GRXS4 (Monothiol glutaredoxin-S4, mitochondrial) in Oryza sativa

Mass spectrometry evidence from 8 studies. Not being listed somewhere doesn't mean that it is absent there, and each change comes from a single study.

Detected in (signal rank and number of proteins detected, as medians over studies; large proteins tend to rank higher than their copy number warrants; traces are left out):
* cultured cells	#770 of 1900 (1 study)
* seedling	#1900 of 4200 (1 study)
* leaf (Oryza sativa with Magnaporthe oryzae)	#1500 of 2300 (1 study)
* leaf	#3700 of 6800 (6 studies, 650 to 5400)